Rv1473 Probable macrolide-transport ATP-binding protein ABC transporter in Mycobacterium tuberculosis [O53164]

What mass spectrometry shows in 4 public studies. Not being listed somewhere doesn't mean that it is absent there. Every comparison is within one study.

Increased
zinc-limited vs zinc-replete medium, in Mycobacterium tuberculosis H37Rv cultures in Sauton's medium: 8.3-fold (n=3)
corramycin (0.125x MIC, 5 d) vs DMSO, in Mycobacterium tuberculosis H37Ra cells grown in 7H9 medium with OADC: 2.5-fold (n=4)

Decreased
DETA/NO (20 h) vs untreated, in Mycobacterium tuberculosis H37Rv cultured in Middlebrook 7H9 broth: 2.5-fold (n=3)
acid stress pH 4.5 vs pH 6.5, in cell lysate of Mycobacterium tuberculosis clinical isolate S169 cultures: 1.8-fold (n=3)